## Caenorhabditis elegans pqn-80 (Prion-like-(Q/N-rich)-domain-bearing protein) [A0A0K3AX73]

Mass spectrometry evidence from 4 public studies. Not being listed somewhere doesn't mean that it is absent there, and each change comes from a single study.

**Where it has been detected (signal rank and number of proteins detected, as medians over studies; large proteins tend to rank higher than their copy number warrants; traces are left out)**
young adult: rank 2800 of 5400 (1 study)

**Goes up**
ufd-3 mutant vs wild type — whole Caenorhabditis elegans worms — 2.3× (n=3)

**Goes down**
adult day 12 vs adult day 2, both control RNAi — whole adult Caenorhabditis elegans worms fed E. coli HT115 — 2.8× (n=5)

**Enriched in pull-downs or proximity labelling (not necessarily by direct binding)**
TurboID::PRG-1 pull-down vs TurboID::PIE-1 3'UTR control — TurboID proximity-labelling pull-downs from adult Caenorhabditis elegans — 2.2× (n=3)